Proteome changes in human HEK293 cells treated with the GSPT1 degrader CC-885 (1 to 354 of 708)

HEK293 cells were exposed to 1 µM CC-885 for 24 hours and compared with DMSO-treated cells. CC-885 is a cereblon modulator that recruits the translation termination factor GSPT1 to the CRL4-cereblon ubiquitin ligase for degradation, which impairs protein synthesis.

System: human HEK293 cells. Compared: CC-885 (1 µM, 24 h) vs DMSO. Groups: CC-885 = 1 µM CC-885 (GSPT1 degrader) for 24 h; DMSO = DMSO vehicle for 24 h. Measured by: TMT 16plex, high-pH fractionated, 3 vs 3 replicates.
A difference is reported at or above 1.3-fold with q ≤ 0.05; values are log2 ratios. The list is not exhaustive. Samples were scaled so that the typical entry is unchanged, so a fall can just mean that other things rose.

Of 7186 proteins compared, 33 were higher and 675 lower in “CC-885” than in “DMSO”.

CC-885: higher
CA5B [Q9Y2D0]: +1.2, 3/3 agree; GOLGA6A/GOLGA6D/GOLGA6B/… [Q9NYA3]: +1.0, 3/3 agree; ATF3 [P18847]: +0.7, 3/3 agree; MXRA7 [P84157]: +0.7, 3/3 agree; C2orf42 [Q9NWW7]: +0.7, 3/3 agree; AMBRA1 [Q9C0C7]: +0.6, 3/3 agree; HSP90AB4P [Q58FF6]: +0.6, 3/3 agree; HOMER3 [Q9NSC5]: +0.5, 3/3 agree; FOXO1 [Q12778]: +0.5, 3/3 agree; MBTPS1 [Q14703]: +0.5, 3/3 agree; LSM7 [Q9UK45]: +0.5, 3/3 agree; MTMR10 [Q9NXD2]: +0.5, 3/3 agree; GSDMD [P57764]: +0.5, 3/3 agree; TTPAL [Q9BTX7]: +0.5, 3/3 agree; GID8 [Q9NWU2]: +0.5, 3/3 agree; HYPK [Q9NX55]: +0.5, 3/3 agree; WNK3 [Q9BYP7]: +0.4, 3/3 agree; VPS13D [Q5THJ4]: +0.4, 3/3 agree; PPP3R1 [P63098]: +0.4, 3/3 agree; KDELR1/KDELR2 [P24390]: +0.4, 3/3 agree; UQCR10 [Q9UDW1]: +0.4, 3/3 agree; JAGN1 [Q8N5M9]: +0.4, 3/3 agree; CRYBG1 [Q9Y4K1]: +0.4, 3/3 agree; CHCHD5 [Q9BSY4]: +0.4, 3/3 agree; DTWD1 [Q8N5C7]: +0.4, 3/3 agree.
AP3B2 [Q13367]: +0.4, 3/3 agree; FANCB [Q8NB91]: +0.4, 3/3 agree; ACTC1/ACTA2/ACTG2/… [P68032]: +0.4, 3/3 agree; SLC2A3/SLC2A14 [P11169]: +0.4, 3/3 agree; PRXL2B [Q8TBF2]: +0.4, 3/3 agree; MIGA2 [Q7L4E1]: +0.4, 3/3 agree; CRMP1 [Q14194]: +0.4, 3/3 agree; GOSR2 [O14653]: +0.4, 3/3 agree.

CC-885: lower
SERF2 [P84101]: -2.7, 3/3 agree; GSPT1 [P15170]: -2.7, 3/3 agree; TIMM8B [Q9Y5J9]: -2.5, 3/3 agree; SMIM12 [Q96EX1]: -2.4, 3/3 agree; SPINT2 [O43291]: -2.3, 3/3 agree; RBIS [Q8N0T1]: -2.2, 3/3 agree; FADS2 [O95864]: -2.1, 3/3 agree; UBE2C [O00762]: -2.1, 3/3 agree; ZNF100 [Q8IYN0]: -2.0, 3/3 agree; RRBP1 [Q9P2E9]: -2.0, 3/3 agree; JARID2 [Q92833]: -2.0, 3/3 agree; CUEDC2 [Q9H467]: -2.0, 3/3 agree; PDCD4 [Q53EL6]: -1.9, 3/3 agree; PTOV1 [Q86YD1]: -1.8, 3/3 agree; MLF2 [Q15773]: -1.8, 3/3 agree; SCD [O00767]: -1.8, 3/3 agree; GSPT2 [Q8IYD1]: -1.8, 3/3 agree.
H3-3A [P84243]: -1.7, 3/3 agree; PCLAF [Q15004]: -1.7, 3/3 agree; CHCHD2/CHCHD2P9 [Q9Y6H1]: -1.7, 3/3 agree; PNPLA2 [Q96AD5]: -1.7, 3/3 agree; TIMM17A [Q99595]: -1.7, 3/3 agree; ZFAND6 [Q6FIF0]: -1.6, 3/3 agree; CST3 [P01034]: -1.6, 3/3 agree; ETF1 [P62495]: -1.6, 3/3 agree; MRFAP1 [Q9Y605]: -1.6, 3/3 agree; BCOR [Q6W2J9]: -1.6, 3/3 agree; FAM32A [Q9Y421]: -1.6, 3/3 agree; APP [P05067]: -1.6, 3/3 agree; GMNN [O75496]: -1.6, 3/3 agree; TMA7 [Q9Y2S6]: -1.6, 3/3 agree; RNF14 [Q9UBS8]: -1.6, 3/3 agree; MAGED1 [Q9Y5V3]: -1.6, 3/3 agree; CLSTN1 [O94985]: -1.6, 3/3 agree.
CYBA [P13498]: -1.6, 3/3 agree; TYMS [P04818]: -1.5, 3/3 agree; POLK [Q9UBT6]: -1.5, 3/3 agree; FBXO5 [Q9UKT4]: -1.5, 3/3 agree; ASF1B [Q9NVP2]: -1.5, 3/3 agree; LAMB2 [P55268]: -1.4, 3/3 agree; HLA-C [P10321]: -1.4, 3/3 agree; COL4A1/COL4A5 [P02462]: -1.4, 3/3 agree; ZFAND5 [O76080]: -1.4, 3/3 agree; UBL5 [Q9BZL1]: -1.4, 3/3 agree; CDC20 [Q12834]: -1.4, 3/3 agree; RTF2 [Q9BY42]: -1.4, 3/3 agree; CCNB2 [O95067]: -1.4, 3/3 agree; GRN [P28799]: -1.4, 3/3 agree; LAMC1 [P11047]: -1.4, 3/3 agree; MYO10 [Q9HD67]: -1.4, 3/3 agree; GOLM1 [Q8NBJ4]: -1.4, 3/3 agree.
ZNF30 [P17039]: -1.4, 3/3 agree; UBE2T [Q9NPD8]: -1.4, 3/3 agree; EMSY [Q7Z589]: -1.4, 3/3 agree; GPC4 [O75487]: -1.3, 3/3 agree; RTL8C/RTL8B [A6ZKI3]: -1.3, 3/3 agree; CLU [P10909]: -1.3, 3/3 agree; SINHCAF [Q9NP50]: -1.3, 3/3 agree; APLP2 [Q06481]: -1.3, 3/3 agree; RNF138 [Q8WVD3]: -1.3, 3/3 agree; TCF3 [P15923]: -1.3, 3/3 agree; KDM4B [O94953]: -1.3, 3/3 agree; SSH3 [Q8TE77]: -1.3, 3/3 agree; TAX1BP1 [Q86VP1]: -1.3, 3/3 agree; CEBPZOS [A8MTT3]: -1.3, 3/3 agree; TRPC4AP [Q8TEL6]: -1.3, 3/3 agree; MAPK14 [Q16539]: -1.3, 3/3 agree; ZNF703 [Q9H7S9]: -1.3, 3/3 agree.
VHL [P40337]: -1.2, 3/3 agree; ZFP36L2 [P47974]: -1.2, 3/3 agree; TCEAL4 [Q96EI5]: -1.2, 3/3 agree; MTDH [Q86UE4]: -1.2, 3/3 agree; MORF4L1 [Q9UBU8]: -1.2, 3/3 agree; SLIT2 [O94813]: -1.2, 3/3 agree; TM2D3 [Q9BRN9]: -1.2, 3/3 agree; GABARAP [O95166]: -1.2, 3/3 agree; EDIL3 [O43854]: -1.2, 3/3 agree; PJA2 [O43164]: -1.2, 3/3 agree; TSPYL1 [Q9H0U9]: -1.2, 3/3 agree; CHEK1 [O14757]: -1.2, 3/3 agree; CKS1B [P61024]: -1.2, 3/3 agree; SKP2 [Q13309]: -1.1, 3/3 agree; CENPM [Q9NSP4]: -1.1, 3/3 agree; ITM2B [Q9Y287]: -1.1, 3/3 agree; NID1 [P14543]: -1.1, 3/3 agree.
ZNF573 [Q86YE8]: -1.1, 3/3 agree; ATXN10 [Q9UBB4]: -1.1, 3/3 agree; SLBP [Q14493]: -1.1, 3/3 agree; MORF4L2 [Q15014]: -1.1, 3/3 agree; HOXA11 [P31270]: -1.1, 3/3 agree; TCAF1 [Q9Y4C2]: -1.1, 3/3 agree; SPARC [P09486]: -1.1, 3/3 agree; ETNK1 [Q9HBU6]: -1.1, 3/3 agree; WLS [Q5T9L3]: -1.1, 3/3 agree; EPHA7 [Q15375]: -1.1, 3/3 agree; CSNK1A1 [P48729]: -1.1, 3/3 agree; PLK1 [P53350]: -1.1, 3/3 agree; RIOK2 [Q9BVS4]: -1.1, 3/3 agree; CD109 [Q6YHK3]: -1.1, 3/3 agree; TTC12 [Q9H892]: -1.1, 3/3 agree; SNX17 [Q15036]: -1.1, 3/3 agree; ZWINT [O95229]: -1.1, 3/3 agree.
UBE2S [Q16763]: -1.1, 3/3 agree; CDC123 [O75794]: -1.1, 3/3 agree; C1orf43 [Q9BWL3]: -1.1, 3/3 agree; DTL [Q9NZJ0]: -1.1, 3/3 agree; FBN2 [P35556]: -1.0, 3/3 agree; COL5A1 [P20908]: -1.0, 3/3 agree; CKS2 [P33552]: -1.0, 3/3 agree; CDCA7L [Q96GN5]: -1.0, 3/3 agree; DDR1 [Q08345]: -1.0, 3/3 agree; MDK [P21741]: -1.0, 3/3 agree; KLHDC3 [Q9BQ90]: -1.0, 3/3 agree; SPINT1 [O43278]: -1.0, 3/3 agree; ASB3 [Q9Y575]: -1.0, 3/3 agree; TRIM26 [Q12899]: -1.0, 3/3 agree; CAVIN1 [Q6NZI2]: -1.0, 3/3 agree; ZNF711 [Q9Y462]: -1.0, 3/3 agree; IVNS1ABP [Q9Y6Y0]: -1.0, 3/3 agree.
TEX30 [Q5JUR7]: -1.0, 3/3 agree; ORC6 [Q9Y5N6]: -1.0, 3/3 agree; CDK17 [Q00537]: -1.0, 3/3 agree; PIMREG [Q9BSJ6]: -1.0, 3/3 agree; RAD51AP1 [Q96B01]: -1.0, 3/3 agree; HLA-A [P04439]: -1.0, 3/3 agree; STAT3 [P40763]: -1.0, 3/3 agree; LRRC41 [Q15345]: -1.0, 3/3 agree; FGF13 [Q92913]: -1.0, 3/3 agree; KIAA1191 [Q96A73]: -1.0, 3/3 agree; SHKBP1 [Q8TBC3]: -1.0, 3/3 agree; TCF4 [P15884]: -1.0, 3/3 agree; FBXW11 [Q9UKB1]: -1.0, 3/3 agree; SLC35A4 [L0R6Q1]: -1.0, 3/3 agree; RBM23 [Q86U06]: -1.0, 3/3 agree; CCPG1 [Q9ULG6]: -1.0, 3/3 agree; BBX [Q8WY36]: -1.0, 3/3 agree.
SDC2 [P34741]: -1.0, 3/3 agree; ZNHIT3 [Q15649]: -1.0, 3/3 agree; MMADHC [Q9H3L0]: -1.0, 3/3 agree; TAF7 [Q15545]: -1.0, 3/3 agree; HELLS [Q9NRZ9]: -1.0, 3/3 agree; SC5D [O75845]: -1.0, 3/3 agree; CENPH [Q9H3R5]: -0.9, 3/3 agree; GNL3L [Q9NVN8]: -0.9, 3/3 agree; AGRN [O00468]: -0.9, 3/3 agree; POLR2I [P36954]: -0.9, 3/3 agree; PSAP [P07602]: -0.9, 3/3 agree; GGA2 [Q9UJY4]: -0.9, 3/3 agree; ENDOG [Q14249]: -0.9, 3/3 agree; NUCKS1 [Q9H1E3]: -0.9, 3/3 agree; STARD7 [Q9NQZ5]: -0.9, 3/3 agree; PMAIP1 [Q13794]: -0.9, 3/3 agree; FN1 [P02751]: -0.9, 3/3 agree.
ZNHIT6 [Q9NWK9]: -0.9, 3/3 agree; PREPL [Q4J6C6]: -0.9, 3/3 agree; COA5 [Q86WW8]: -0.9, 3/3 agree; STK25 [O00506]: -0.9, 3/3 agree; EIF2AK1 [Q9BQI3]: -0.9, 3/3 agree; NPNT [Q6UXI9]: -0.9, 3/3 agree; TTYH3 [Q9C0H2]: -0.9, 3/3 agree; LTBP1 [Q14766]: -0.9, 3/3 agree; FAM111B [Q6SJ93]: -0.9, 3/3 agree; RABAC1 [Q9UI14]: -0.9, 3/3 agree; FZD6 [O60353]: -0.9, 3/3 agree; FAR1 [Q8WVX9]: -0.9, 3/3 agree; DNAJB14 [Q8TBM8]: -0.9, 3/3 agree; RPS6KA4 [O75676]: -0.9, 3/3 agree; UBE2J2 [Q8N2K1]: -0.9, 3/3 agree; MFGE8 [Q08431]: -0.9, 3/3 agree; MIS18A [Q9NYP9]: -0.9, 3/3 agree.
NPTX1 [Q15818]: -0.9, 3/3 agree; TCEA2 [Q15560]: -0.9, 3/3 agree; TIPIN [Q9BVW5]: -0.9, 3/3 agree; FADS1 [O60427]: -0.9, 3/3 agree; OCC1 [Q8TAD7]: -0.9, 3/3 agree; ATP6AP2 [O75787]: -0.9, 3/3 agree; CLSPN [Q9HAW4]: -0.9, 3/3 agree; CRIPT [Q9P021]: -0.9, 3/3 agree; CHURC1-FNTB [B4DL54]: -0.9, 3/3 agree; FBXO21 [O94952]: -0.9, 3/3 agree; VMA12 [Q8N511]: -0.8, 3/3 agree; UHRF1 [Q96T88]: -0.8, 3/3 agree; HLA-B [P01889]: -0.8, 3/3 agree; COA3 [Q9Y2R0]: -0.8, 3/3 agree; JAK1 [P23458]: -0.8, 3/3 agree; CCNDBP1 [O95273]: -0.8, 3/3 agree; CALCOCO2 [Q13137]: -0.8, 3/3 agree.
ZNF227 [Q86WZ6]: -0.8, 3/3 agree; ZNF503 [Q96F45]: -0.8, 3/3 agree; UBE2B [P63146]: -0.8, 3/3 agree; TMUB2 [Q71RG4]: -0.8, 3/3 agree; GPC3 [P51654]: -0.8, 3/3 agree; MCM10 [Q7L590]: -0.8, 3/3 agree; ZER1 [Q7Z7L7]: -0.8, 3/3 agree; BACH1 [O14867]: -0.8, 3/3 agree; USP33 [Q8TEY7]: -0.8, 3/3 agree; CETN3 [O15182]: -0.8, 3/3 agree; ASB6 [Q9NWX5]: -0.8, 3/3 agree; DCAF7 [P61962]: -0.8, 3/3 agree; E2F3/E2F2 [O00716]: -0.8, 3/3 agree; KDM5C [P41229]: -0.8, 3/3 agree; ATXN7L3B [Q96GX2]: -0.8, 3/3 agree; M0R2C6 (serine--tRNA ligase): -0.8, 3/3 agree; BYSL [Q13895]: -0.8, 3/3 agree.
SPRTN [Q9H040]: -0.8, 3/3 agree; AURKB [Q96GD4]: -0.8, 3/3 agree; MELK [Q14680]: -0.8, 3/3 agree; DCDC2 [Q9UHG0]: -0.8, 3/3 agree; KCTD5 [Q9NXV2]: -0.8, 3/3 agree; MAP1LC3B/MAP1LC3B2 [Q9GZQ8]: -0.8, 3/3 agree; FZD7 [O75084]: -0.8, 3/3 agree; PNMA2 [Q9UL42]: -0.8, 3/3 agree; ATAD2 [Q6PL18]: -0.8, 3/3 agree; NEU1 [Q99519]: -0.8, 3/3 agree; FBXO28 [Q9NVF7]: -0.8, 3/3 agree; FANCE [Q9HB96]: -0.8, 3/3 agree; PIP5K1A [Q99755]: -0.8, 3/3 agree; PROSER3 [Q2NL68]: -0.8, 3/3 agree; MPV17L2 [Q567V2]: -0.8, 3/3 agree; TGOLN2 [O43493]: -0.8, 3/3 agree; DHCR24 [Q15392]: -0.8, 3/3 agree.
TPX2 [Q9ULW0]: -0.8, 3/3 agree; CSNK1E [P49674]: -0.8, 3/3 agree; MAPKAPK2 [P49137]: -0.8, 3/3 agree; SERPINE2 [P07093]: -0.8, 3/3 agree; AURKA [O14965]: -0.8, 3/3 agree; OIP5 [O43482]: -0.8, 3/3 agree; CEBPG [P53567]: -0.8, 3/3 agree; MCM8 [Q9UJA3]: -0.8, 3/3 agree; CCDC138 [Q96M89]: -0.8, 3/3 agree; BCL9L [Q86UU0]: -0.8, 3/3 agree; FBXO11 [Q86XK2]: -0.8, 3/3 agree; APEX2 [Q9UBZ4]: -0.8, 3/3 agree; TSPAN6 [O43657]: -0.8, 3/3 agree; PEG10 [Q86TG7]: -0.8, 3/3 agree; IREB2 [P48200]: -0.8, 3/3 agree; TUT1 [Q9H6E5]: -0.8, 3/3 agree; B4GAT1 [O43505]: -0.8, 3/3 agree.
PRSS23 [O95084]: -0.8, 3/3 agree; CBX4 [O00257]: -0.8, 3/3 agree; LIPA [P38571]: -0.8, 3/3 agree; ISCA1 [Q9BUE6]: -0.8, 3/3 agree; SPTB [P11277]: -0.8, 3/3 agree; CDT1 [Q9H211]: -0.8, 3/3 agree; VMA22 [Q96NT0]: -0.8, 3/3 agree; TIMM13 [Q9Y5L4]: -0.8, 3/3 agree; CFAP298 [P57076]: -0.8, 3/3 agree; PDK2 [Q15119]: -0.8, 3/3 agree; ANTXR1 [Q9H6X2]: -0.8, 3/3 agree; DSP [P15924]: -0.8, 3/3 agree; NOB1 [Q9ULX3]: -0.8, 3/3 agree; CENPF [P49454]: -0.8, 3/3 agree; TNRC18 [O15417]: -0.7, 3/3 agree; NOSIP [Q9Y314]: -0.7, 3/3 agree; MIS18BP1 [Q6P0N0]: -0.7, 3/3 agree.
STAT2 [P52630]: -0.7, 3/3 agree; SLC20A1 [Q8WUM9]: -0.7, 3/3 agree; CDK4 [P11802]: -0.7, 3/3 agree; USP22 [Q9UPT9]: -0.7, 3/3 agree; TIMM23/TIMM23B [O14925]: -0.7, 3/3 agree; TSPAN3 [O60637]: -0.7, 3/3 agree; KLHL9 [Q9P2J3]: -0.7, 3/3 agree; IQGAP3 [Q86VI3]: -0.7, 3/3 agree; CEP55 [Q53EZ4]: -0.7, 3/3 agree; SMIM26 [A0A096LP01]: -0.7, 3/3 agree; GRPEL2 [Q8TAA5]: -0.7, 3/3 agree; NUCB1 [Q02818]: -0.7, 3/3 agree; MEX3C/MEX3B [Q5U5Q3]: -0.7, 3/3 agree; SELENON [Q9NZV5]: -0.7, 3/3 agree; TTC4 [O95801]: -0.7, 3/3 agree; P4HA2 [O15460]: -0.7, 3/3 agree; ASF1A [Q9Y294]: -0.7, 3/3 agree.
PRNP [P04156]: -0.7, 3/3 agree; MPZL1 [O95297]: -0.7, 3/3 agree; ODF2 [Q5BJF6]: -0.7, 3/3 agree; KNSTRN [Q9Y448]: -0.7, 3/3 agree; MGAT5 [Q09328]: -0.7, 3/3 agree; RFWD3 [Q6PCD5]: -0.7, 3/3 agree; PCDH7 [O60245]: -0.7, 3/3 agree; SYF2 [O95926]: -0.7, 3/3 agree; OBSL1 [O75147]: -0.7, 3/3 agree; DNA2 [P51530]: -0.7, 3/3 agree; KDM5B [Q9UGL1]: -0.7, 3/3 agree; VCAN [P13611]: -0.7, 3/3 agree; BTBD9 [Q96Q07]: -0.7, 3/3 agree; TRAPPC5 [Q8IUR0]: -0.7, 3/3 agree; CD63 [P08962]: -0.7, 3/3 agree; CTNNAL1 [Q9UBT7]: -0.7, 3/3 agree; TSR3 [Q9UJK0]: -0.7, 3/3 agree.
CDKN2A [P42771]: -0.7, 3/3 agree; KCTD3 [Q9Y597]: -0.7, 3/3 agree; GABARAPL2 [P60520]: -0.7, 3/3 agree; BUB1 [O43683]: -0.7, 3/3 agree; EIF1 [P41567]: -0.7, 3/3 agree; TXNDC15 [Q96J42]: -0.7, 3/3 agree; ULBP2/RAET1L/RAET1G [Q9BZM5]: -0.7, 3/3 agree; MCL1 [Q07820]: -0.7, 3/3 agree; HBS1L [Q9Y450]: -0.7, 3/3 agree; MTR [Q99707]: -0.7, 3/3 agree; TRIM11 [Q96F44]: -0.7, 3/3 agree; TIMELESS [Q9UNS1]: -0.7, 3/3 agree; NUF2 [Q9BZD4]: -0.7, 3/3 agree; UNG [P13051]: -0.7, 3/3 agree; NATD1 [Q8N6N6]: -0.7, 3/3 agree; HIGD1A/HIGD1C [Q9Y241]: -0.7, 3/3 agree; AMOT [Q4VCS5]: -0.7, 3/3 agree.
GPC1 [P35052]: -0.7, 3/3 agree; YIPF4 [Q9BSR8]: -0.7, 3/3 agree; MTCL2 [O94964]: -0.7, 3/3 agree; CUL7 [Q14999]: -0.7, 3/3 agree; TUFT1 [Q9NNX1]: -0.7, 3/3 agree; PIAS4 [Q8N2W9]: -0.7, 3/3 agree; NDC80 [O14777]: -0.7, 3/3 agree; SDE2 [Q6IQ49]: -0.7, 3/3 agree; SEC62 [Q99442]: -0.7, 3/3 agree; WRAP73 [Q9P2S5]: -0.7, 3/3 agree; ZBTB33 [Q86T24]: -0.7, 3/3 agree; IRS1 [P35568]: -0.7, 3/3 agree; CEP76 [Q8TAP6]: -0.6, 3/3 agree; ECT2 [Q9H8V3]: -0.6, 3/3 agree; PLOD2 [O00469]: -0.6, 3/3 agree.

GSPT1, its paralog GSPT2 and its partner ETF1 all decrease, as do short-lived proteins such as UBE2C and PDCD4. The overall pattern of change is reproduced by cycloheximide, which leaves GSPT1 itself unchanged. Many of these decreases therefore likely reflect stalled synthesis and not direct degradation by the compound.